Title: rplK (Large ribosomal subunit protein uL11), Zymomonas mobilis [Q5NPL1]

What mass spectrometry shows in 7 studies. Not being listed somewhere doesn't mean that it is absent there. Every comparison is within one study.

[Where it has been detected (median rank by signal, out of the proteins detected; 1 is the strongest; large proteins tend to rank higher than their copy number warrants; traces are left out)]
cultured cells; rank 67 of 1500 (7 studies, 49 to 92)

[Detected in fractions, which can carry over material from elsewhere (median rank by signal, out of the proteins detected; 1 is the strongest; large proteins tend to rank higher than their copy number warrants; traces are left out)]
cultured cells, culture medium; rank 110 of 1200 (1 study)

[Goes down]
cellobiose-adapted growth vs glucose growth [cell pellets of Zymomonas mobilis ZM4 expressing Caulobacter crescentus glycosyl hydrolase GH3]: 2.1x (n=3)
cellobiose-adapted growth vs glucose growth [extracellular fraction (culture supernatant) of Zymomonas mobilis ZM4 expressing Caulobacter crescentus glycosyl hydrolase GH3]: 2.7x (n=3)
sucrose-adapted growth vs glucose growth [extracellular fraction (culture supernatant) of Zymomonas mobilis ZM4 expressing Caulobacter crescentus glycosyl hydrolase GH3]: 1.5x (n=3)